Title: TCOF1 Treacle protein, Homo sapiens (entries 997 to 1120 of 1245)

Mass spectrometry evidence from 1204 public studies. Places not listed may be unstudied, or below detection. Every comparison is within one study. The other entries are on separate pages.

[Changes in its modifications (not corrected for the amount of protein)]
- S1378 phosphorylation (Q13428): human MM.1S multiple myeloma cells; z-VAD-FMK added to carfilzomib vs carfilzomib alone: 1.6-fold lower (n=3)
- S1378 phosphorylation (Q13428): human retinal pigment epithelial cells; okadaic acid vs untreated: 1.4-fold lower (n=3)
- S1378 phosphorylation (Q13428): human RPE-1 retinal pigment epithelial cells; DYRK1A(WT)-SFB overexpression vs parental: 1.4-fold lower (n=4)
- S1378 phosphorylation (Q13428): human RPE-1 retinal pigment epithelial cells; kinase-dead DYRK1A(K188R)-SFB vs wild-type DYRK1A-SFB overexpression: 1.4-fold higher (n=4)
- S1378 phosphorylation (Q13428): differentiated human SGBS adipocytes at day 12 vs human SGBS preadipocytes; differentiated adipocytes (solvent) vs preadipocytes: 3.6-fold lower (n=4)
- S1378 phosphorylation (Q13428): human pluripotent stem cells differentiating into cerebral organoids; 8 days vs 0 min of differentiation: 1.5-fold lower (n=4)
- S1378 phosphorylation (Q13428): human SW837 colorectal cancer cells; MRTX1257 (72 h) vs DMSO: 1.5-fold lower (n=4)
- S1378 phosphorylation (Q13428): human U2OS cells; SP600125 (10 µM, 48 h) vs DMSO: 1.3-fold higher (n=3)
- S1378 phosphorylation (Q13428): orthotopic xenograft tumours of human HPAF-II pancreatic cancer cells in NSG mice; ETC-159 (56 h) vs vehicle: 3-fold lower (n=5)
- S1407 phosphorylation (Q13428): human BL-2 Burkitt lymphoma cells; 30 min anti-IgM stimulation vs unstimulated, both with DMSO solvent: 1.8-fold lower (n=2)
- S1407 phosphorylation (Q13428): human SW-480 colorectal adenocarcinoma cells; LB-100 (4 µM, 12 h) vs untreated: 2.5-fold higher (n=4)
- S1410 phosphorylation (Q13428): human A549-ACE2 cells; SARS-CoV-2 infection (24 h) vs mock: 1.6-fold higher (n=3)
- S1410 phosphorylation (Q13428): human NCI-H358 lung cancer cells; MRTX1257 (72 h) vs DMSO: 2-fold lower (n=4)
- S1410 phosphorylation (Q13428): human MIA PaCa-2 pancreatic cancer cells; MRTX1257 (24 h) vs DMSO: 2.1-fold higher (n=4)
- S1410 phosphorylation (Q13428): human OVCAR5 ovarian cancer cells; cisplatin for 24 h vs untreated, V5 control cells: 1.6-fold higher (n=4)
- S1410 phosphorylation (Q13428): human PANC-1 pancreatic carcinoma cells; vvDD-IL2 vaccinia virus infection vs mock: 2.3-fold higher (n=4)
- S1410 phosphorylation (Q13428): human RPE1 epithelial cells; DYRK1B-SFB overexpression (doxycycline, 36 h) vs DYRK1B control line: 2.5-fold lower (n=2)
- S1410 phosphorylation (Q13428): human pluripotent stem cells differentiating into cerebral organoids; 8 days vs 0 min of differentiation: 1.5-fold lower (n=4)
- S1410 phosphorylation (Q13428): human U2OS osteosarcoma cells; ionizing irradiation vs untreated, urea lysis: 6.1-fold higher (n=3)
- S1410 phosphorylation (Q13428): human U2OS osteosarcoma cells; ionizing irradiation vs untreated, RNA-Bee lysis: 7.3-fold higher (n=3)
- S1434 phosphorylation (Q13428): human PANC-1 pancreatic carcinoma cells; vvDD-IL2 vaccinia virus infection vs mock: 1.3-fold higher (n=4)
- S1469 phosphorylation (Q13428): human PANC-1 pancreatic carcinoma cells; vvDD-IL2 vaccinia virus infection vs mock: 1.4-fold higher (n=4)
- S1471 phosphorylation (Q13428): human 59M ovarian cancer cells; CT45 siRNA vs control siRNA, untreated: 4.6-fold higher (n=4)
- S1471 phosphorylation (Q13428): human retinal pigment epithelial cells; okadaic acid vs untreated: 1.3-fold lower (n=3)
- S1471 phosphorylation (Q13428): human pluripotent stem cells differentiating into cerebral organoids; 8 days vs 0 min of differentiation: 1.5-fold lower (n=4)
- S1473 phosphorylation (Q13428): human PANC-1 pancreatic carcinoma cells; vvDD-IL2 vaccinia virus infection vs mock: 1.7-fold higher (n=4)
- S1473 phosphorylation (Q13428): human pluripotent stem cells differentiating into cerebral organoids; 4 days vs 0 min of differentiation: 1.6-fold lower (n=4)
- S1473 phosphorylation (Q13428): human pluripotent stem cells differentiating into cerebral organoids; 8 days vs 0 min of differentiation: 1.8-fold lower (n=4)
- S153 phosphorylation (Q13428): human pluripotent stem cells differentiating into cerebral organoids; 8 days vs 0 min of differentiation: 1.7-fold lower (n=4)
- S156 phosphorylation (Q13428): FACS-sorted erythroid cells from in vitro differentiation of human CD34+ hematopoietic stem and progenitor cells; orthochromatic stage vs polychromatophilic stage: 3.2-fold lower (n=4)
- S156 phosphorylation (Q13428): human NCI-H358 lung cancer cells; MRTX1257 (24 h) vs DMSO: 2-fold lower (n=4)
- S156 phosphorylation (Q13428): human HCT116 cells; Salmonella infection (30 min) vs uninfected: 2.1-fold lower (n=3)
- S156 phosphorylation (Q13428): human MIA PaCa-2 pancreatic cancer cells; MRTX1257 (24 h) vs DMSO: 1.8-fold lower (n=4)
- S156 phosphorylation (Q13428): human PANC-1 pancreatic carcinoma cells; vvDD-IL2 vaccinia virus infection vs mock: 1.4-fold lower (n=4)
- S156 phosphorylation (Q13428): human pancreatic ductal adenocarcinoma cells; copanlisib (24 h) vs vehicle control (24 h): 2.1-fold lower (n=3)
- S156 phosphorylation (Q13428): human pancreatic ductal adenocarcinoma cells; copanlisib plus subasumstat (24 h) vs vehicle control (24 h): 2.2-fold lower (n=3)
- S156 phosphorylation (Q13428): human retinal pigment epithelial cells; okadaic acid vs untreated: 3.3-fold lower (n=3)
- S156 phosphorylation (Q13428): human RPE1 epithelial cells; DYRK1B-SFB overexpression (doxycycline, 36 h) vs DYRK1B control line: 3.2-fold lower (n=2)
- S156 phosphorylation (Q13428): human RPE-1 retinal pigment epithelial cells; DYRK1A(WT)-SFB overexpression vs parental: 2.6-fold lower (n=4)
- S156 phosphorylation (Q13428): human RPE-1 retinal pigment epithelial cells; kinase-dead DYRK1A(K188R)-SFB vs wild-type DYRK1A-SFB overexpression: 2-fold higher (n=4)
- S156 phosphorylation (Q13428): human skin-derived mast cells cultured from skin; SCF (8 min) vs untreated: 2.1-fold lower (n=3)
- S156 phosphorylation (Q13428): human skin-derived mast cells cultured from foreskin tissue; SCF (8 min) vs untreated: 2.1-fold lower (n=3)
- S156 phosphorylation (Q13428): human pluripotent stem cells differentiating into cerebral organoids; 4 days vs 0 min of differentiation: 2.3-fold lower (n=4)
- S156 phosphorylation (Q13428): human pluripotent stem cells differentiating into cerebral organoids; 8 days vs 0 min of differentiation: 2.3-fold lower (n=4)
- S156 phosphorylation (Q13428): human SW837 colorectal cancer cells; MRTX1257 (24 h) vs DMSO: 1.8-fold lower (n=4)
- S156 phosphorylation (Q13428): human SW837 colorectal cancer cells; MRTX1257 (72 h) vs DMSO: 1.7-fold lower (n=4)
- S156 phosphorylation (Q13428): human U2OS osteosarcoma cells; ionizing irradiation vs untreated, urea lysis: 1.9-fold lower (n=3)
- S156 phosphorylation (Q13428): human U2OS osteosarcoma cells; ionizing irradiation vs untreated, RNA-Bee lysis: 3.5-fold lower (n=3)
- S160 phosphorylation (Q13428): human BL-2 Burkitt lymphoma cells; 30 min anti-IgM stimulation vs unstimulated, both with DMSO solvent: 1.6-fold higher (n=2)
- S160 phosphorylation (Q13428): human cardiac myocytes (HCM) in culture; 10% serum (10 min) vs untreated: 17-fold higher (n=4)
- S160 phosphorylation (Q13428): human DLD-1 cells; 10% serum (10 min) vs untreated: 8.5-fold higher (n=4)
- S160 phosphorylation (Q13428): human HaCaT cells; 10% serum (10 min) vs untreated: 2.1-fold higher (n=4)
- S160 phosphorylation (Q13428): human HCT116 cells; Salmonella infection for 2 h vs 30 min: 2-fold lower (n=3)
- S171 phosphorylation (Q13428): human OVCAR5 ovarian cancer cells; cisplatin for 24 h vs untreated, V5 control cells: 2.2-fold higher (n=4)
- S171 phosphorylation (Q13428): human OVCAR5 ovarian cancer cells; cisplatin for 24 h vs untreated, V5-CT45 cells: 2.7-fold higher (n=4)
- S171 phosphorylation (Q13428): human retinal pigment epithelial cells; USP7 inhibitor (4 h) vs untreated: 1.5-fold higher (n=2)
- S171 phosphorylation (Q13428): human retinal pigment epithelial cells; okadaic acid vs untreated: 1.3-fold higher (n=3)
- S178 phosphorylation (Q13428): human 59M ovarian cancer cells; CT45 siRNA vs control siRNA, untreated: 2.4-fold higher (n=4)
- S233 phosphorylation (Q13428): human MIA PaCa-2 pancreatic cancer cells; MRTX1257 (24 h) vs DMSO: 1.5-fold lower (n=4)
- S233 phosphorylation (Q13428): human retinal pigment epithelial cells; USP7 inhibitor (4 h) vs untreated: 1.4-fold lower (n=2)
- S233 phosphorylation (Q13428): human retinal pigment epithelial cells; okadaic acid vs untreated: 1.8-fold lower (n=3)
- S233 phosphorylation (Q13428): human RPE1 epithelial cells; DYRK1B-SFB overexpression (doxycycline, 36 h) vs DYRK1B control line: 2.9-fold lower (n=2)
- S233 phosphorylation (Q13428): human skin-derived mast cells cultured from skin; SCF (8 min) vs untreated: 2.8-fold lower (n=3)
- S233 phosphorylation (Q13428): human pluripotent stem cells differentiating into cerebral organoids; 4 days vs 0 min of differentiation: 1.3-fold lower (n=4)
- S233 phosphorylation (Q13428): human pluripotent stem cells differentiating into cerebral organoids; 8 days vs 0 min of differentiation: 1.6-fold lower (n=4)
- S277 phosphorylation (Q13428): human MIA PaCa-2 pancreatic cancer cells; MRTX1257 (24 h) vs DMSO: 3.3-fold higher (n=4)
- S328 phosphorylation (Q13428): human BL-2 Burkitt lymphoma cells; 30 min anti-IgM stimulation vs unstimulated, both with DMSO solvent: 2-fold lower (n=2)
- S328 phosphorylation (Q13428): human NCI-H358 lung cancer cells; MRTX1257 (24 h) vs DMSO: 1.4-fold lower (n=4)
- S328 phosphorylation (Q13428): human NCI-H358 lung cancer cells; MRTX1257 (72 h) vs DMSO: 2.2-fold lower (n=4)
- S328 phosphorylation (Q13428): human PANC-1 pancreatic carcinoma cells; vvDD-IL2 vaccinia virus infection vs mock: 2.2-fold higher (n=4)
- S328 phosphorylation (Q13428): human retinal pigment epithelial cells; okadaic acid vs untreated: 2.2-fold higher (n=3)
- S328 phosphorylation (Q13428): human pluripotent stem cells differentiating into cerebral organoids; 4 days vs 0 min of differentiation: 1.5-fold lower (n=4)
- S328 phosphorylation (Q13428): human pluripotent stem cells differentiating into cerebral organoids; 8 days vs 0 min of differentiation: 1.7-fold lower (n=4)
- S349 phosphorylation (Q13428): human MM.1S multiple myeloma cells; z-VAD-FMK added to carfilzomib vs carfilzomib alone: 8.6-fold lower (n=3)
- S369 phosphorylation (Q13428): differentiated human SGBS adipocytes at day 12; 2 µM rosiglitazone vs solvent control: 2-fold lower (n=4)
- S369 phosphorylation (Q13428): human SW-480 colorectal adenocarcinoma cells; LB-100 (4 µM, 12 h) vs untreated: quantified only in LB-100 (n=4)
- S375 phosphorylation (Q13428): human retinal pigment epithelial cells; USP7 inhibitor (2 h) vs untreated: 1.4-fold lower (n=3)
- S375 phosphorylation (Q13428): human retinal pigment epithelial cells; okadaic acid vs untreated: 1.4-fold lower (n=3)
- S375 phosphorylation (Q13428): human pluripotent stem cells differentiating into cerebral organoids; 8 days vs 0 min of differentiation: 1.4-fold lower (n=4)
- S381 phosphorylation (Q13428): human NCI-H358 lung cancer cells; MRTX1257 (24 h) vs DMSO: 1.9-fold lower (n=4)
- S381 phosphorylation (Q13428): human MIA PaCa-2 pancreatic cancer cells; MRTX1257 (24 h) vs DMSO: 2-fold lower (n=4)
- S381 phosphorylation (Q13428): human OVCAR5 ovarian cancer cells; cisplatin for 24 h vs untreated, V5 control cells: quantified only in V5 cisplatin 24h (n=4)
- S381 phosphorylation (Q13428): human pancreatic ductal adenocarcinoma cells; copanlisib plus subasumstat (24 h) vs vehicle control (24 h): 2-fold lower (n=3)
- S381 phosphorylation (Q13428): human retinal pigment epithelial cells; USP7 inhibitor (2 h) vs untreated: 1.5-fold lower (n=3)
- S381 phosphorylation (Q13428): human retinal pigment epithelial cells; USP7 inhibitor (4 h) vs untreated: 1.7-fold lower (n=2)
- S381 phosphorylation (Q13428): human retinal pigment epithelial cells; okadaic acid vs untreated: 1.4-fold lower (n=3)
- S381 phosphorylation (Q13428): human RPE1 epithelial cells; DYRK1B-SFB overexpression (doxycycline, 36 h) vs DYRK1B control line: 2.4-fold lower (n=2)
- S381 phosphorylation (Q13428): human RPE-1 retinal pigment epithelial cells; DYRK1A(WT)-SFB overexpression vs parental: 2.5-fold lower (n=4)
- S381 phosphorylation (Q13428): human RPE-1 retinal pigment epithelial cells; kinase-dead DYRK1A(K188R)-SFB vs wild-type DYRK1A-SFB overexpression: 2.2-fold higher (n=4)
- S381 phosphorylation (Q13428): differentiated human SGBS adipocytes at day 12; 2 µM rosiglitazone vs solvent control: 1.9-fold lower (n=4)
- S381 phosphorylation (Q13428): differentiated human SGBS adipocytes at day 12 vs human SGBS preadipocytes; differentiated adipocytes (solvent) vs preadipocytes: 1.6-fold lower (n=4)
- S381 phosphorylation (Q13428): human pluripotent stem cells differentiating into cerebral organoids; 8 days vs 0 min of differentiation: 1.6-fold lower (n=4)
- S381 phosphorylation (Q13428): human SW837 colorectal cancer cells; MRTX1257 (24 h) vs DMSO: 1.4-fold lower (n=4)
- S381 phosphorylation (Q13428): human SW837 colorectal cancer cells; MRTX1257 (72 h) vs DMSO: 1.3-fold lower (n=4)
- S419 phosphorylation (Q13428): human MM.1S multiple myeloma cells; 18 nM carfilzomib (24 h) vs DMSO: 40-fold higher (n=3)
- S475 phosphorylation (Q13428): human MIA PaCa-2 cells; 10% serum (10 min) vs untreated: 47-fold lower (n=4)
- S503 phosphorylation (Q13428): human DLD-1 cells; 10% serum (10 min) vs untreated: 1.6-fold lower (n=4)
- S503 phosphorylation (Q13428): human HCT116 cells; Salmonella infection (30 min) vs uninfected: 2-fold lower (n=3)
- S503 phosphorylation (Q13428): human HCT116 cells; Salmonella infection (2 h) vs uninfected: 2.1-fold lower (n=3)
- S503 phosphorylation (Q13428): human HepG2 cells; 10% serum (10 min) vs untreated: 1.9-fold lower (n=4)
- S503 phosphorylation (Q13428): human PANC-1 pancreatic carcinoma cells; vvDD-IL2 vaccinia virus infection vs mock: 1.6-fold lower (n=4)
- S503 phosphorylation (Q13428): human pancreatic ductal adenocarcinoma cells; copanlisib plus subasumstat (24 h) vs vehicle control (24 h): 1.7-fold lower (n=3)
- S503 phosphorylation (Q13428): human pluripotent stem cells differentiating into cerebral organoids; 4 days vs 0 min of differentiation: 2-fold lower (n=4)
- S503 phosphorylation (Q13428): human SW-480 colorectal adenocarcinoma cells; LB-100 (4 µM, 12 h) vs untreated: 1.8-fold higher (n=4)
- S503 phosphorylation (Q13428): human SW837 colorectal cancer cells; MRTX1257 (24 h) vs DMSO: 1.5-fold lower (n=4)
- S535 phosphorylation (Q13428): human RPE1 epithelial cells; DYRK1B-SFB overexpression (doxycycline, 36 h) vs DYRK1B control line: 1.9-fold higher (n=2)
- S582 phosphorylation (Q13428): human NCI-H358 lung cancer cells; MRTX1257 (24 h) vs DMSO: 1.9-fold lower (n=4)
- S582 phosphorylation (Q13428): human HCT116 cells; Salmonella infection (30 min) vs uninfected: 1.5-fold lower (n=3)
- S582 phosphorylation (Q13428): human MIA PaCa-2 pancreatic cancer cells; MRTX1257 (24 h) vs DMSO: 1.9-fold lower (n=4)
- S582 phosphorylation (Q13428): human pluripotent stem cells differentiating into cerebral organoids; 8 days vs 0 min of differentiation: 1.6-fold lower (n=4)
- S582 phosphorylation (Q13428): human SW837 colorectal cancer cells; MRTX1257 (24 h) vs DMSO: 1.4-fold lower (n=4)
- S583 phosphorylation (Q13428): human 5637 bladder cancer cells; hypoxia and glucose deprivation vs normoxia and glucose-replete: quantified only in 5637 normoxia (n=3)
- S583 phosphorylation (Q13428): human NCI-H358 lung cancer cells; MRTX1257 (24 h) vs DMSO: 1.8-fold lower (n=4)
- S583 phosphorylation (Q13428): human Jurkat T cells; activation for 18 h vs unstimulated: 1.6-fold lower (n=3)
- S583 phosphorylation (Q13428): human MIA PaCa-2 pancreatic cancer cells; MRTX1257 (24 h) vs DMSO: 2.2-fold lower (n=4)
- S583 phosphorylation (Q13428): human pancreatic ductal adenocarcinoma cells; copanlisib (24 h) vs vehicle control (24 h): 2.7-fold lower (n=3)
- S583 phosphorylation (Q13428): human pancreatic ductal adenocarcinoma cells; copanlisib plus subasumstat (24 h) vs vehicle control (24 h): 3.2-fold lower (n=3)
- S583 phosphorylation (Q13428): human RPE1 epithelial cells; DYRK1B-SFB overexpression (doxycycline, 36 h) vs DYRK1B control line: 3.3-fold lower (n=2)
- S583 phosphorylation (Q13428): differentiated human SGBS adipocytes at day 12; 2 µM rosiglitazone vs solvent control: 3.4-fold lower (n=4)
- S583 phosphorylation (Q13428): human pluripotent stem cells differentiating into cerebral organoids; 8 days vs 0 min of differentiation: 1.8-fold lower (n=4)
- S583 phosphorylation (Q13428): human SW837 colorectal cancer cells; MRTX1257 (24 h) vs DMSO: 1.5-fold lower (n=4)
- S611 phosphorylation (Q13428): human pancreatic ductal adenocarcinoma cells; copanlisib plus subasumstat (24 h) vs vehicle control (24 h): 1.9-fold lower (n=3)
- S734 phosphorylation (Q13428): human HaCaT cells; 10% serum (10 min) vs untreated: 120-fold higher (n=4)
- S762 and/or S764 and/or S765 phosphorylation (Q13428): human SW-480 colorectal adenocarcinoma cells; LB-100 (4 µM, 12 h) vs untreated: 1.6-fold lower (n=4)